PF3D7_1141800 (EELM2 domain-containing protein, putative) in Plasmodium falciparum

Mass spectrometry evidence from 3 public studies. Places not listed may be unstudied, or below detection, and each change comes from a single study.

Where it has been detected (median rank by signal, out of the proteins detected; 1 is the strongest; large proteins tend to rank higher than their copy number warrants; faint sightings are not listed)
cultured cells | rank 2500 of 3800 (2 studies, 2400 to 2600)
asexual blood stage (Plasmodium falciparum with Homo sapiens) | rank 3200 of 5900 (1 study)
gametocytes | rank 2900 of 4700 (1 study)

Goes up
DPL deletion vs wild type, day 6 — Plasmodium falciparum IGP2 gametocytes in cultured human red blood cells — 1.6-fold (n=4)
DPL deletion vs wild type, day 9 — Plasmodium falciparum IGP2 gametocytes in cultured human red blood cells — 2-fold (n=4)